abt-2 (ABC Transporter family), Caenorhabditis elegans

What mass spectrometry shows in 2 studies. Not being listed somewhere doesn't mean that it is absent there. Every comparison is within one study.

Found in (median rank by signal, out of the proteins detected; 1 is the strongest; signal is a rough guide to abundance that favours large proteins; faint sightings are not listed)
whole animal [rank 3700 of 6000 (1 study)]

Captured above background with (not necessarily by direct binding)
SUTU-7::TurboID pull-down vs SEC-61.B TurboID control [streptavidin pull-downs of biotinylated proteins from whole L4/young adult Caenorhabditis elegans MP3 strain]: 3.8-fold (n=3)
SUTU-7::TurboID pull-down in maco-1 mutant vs SEC-61.B TurboID control [streptavidin pull-downs of biotinylated proteins from whole L4/young adult Caenorhabditis elegans MP3 strain]: 4.5-fold (n=3)